**Bos taurus EIF3K – Eukaryotic translation initiation factor 3 subunit K**

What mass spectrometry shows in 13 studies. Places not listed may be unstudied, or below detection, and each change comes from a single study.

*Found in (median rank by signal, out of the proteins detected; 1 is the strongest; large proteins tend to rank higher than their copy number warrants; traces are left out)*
- peripheral blood lymphocytes [#930 of 1900 (1 study)]
- granulosa cells [#1400 of 4100 (1 study)]
- rumen epithelium [#1200 of 3000 (1 study)]
- corpus luteum [#970 of 1700 (1 study)]
- blastocyst [#1100 of 2200 (2 studies)]
- endometrial epithelial cells [#1000 of 1700 (1 study)]
- myoblasts [#1900 of 4800 (1 study)]
- submandibular gland [#1500 of 3100 (1 study)]
- kidney [#2200 of 5200 (1 study)]
- anterior pituitary [#1900 of 3800 (1 study)]
- testis [#2500 of 4400 (1 study)]
- arcuate nucleus [#2800 of 4300 (1 study)]

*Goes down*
- estrous cycle day 8-12 vs day 5-7, in corpus luteum of German Fleckvieh dairy cows: 1.5× (n=8)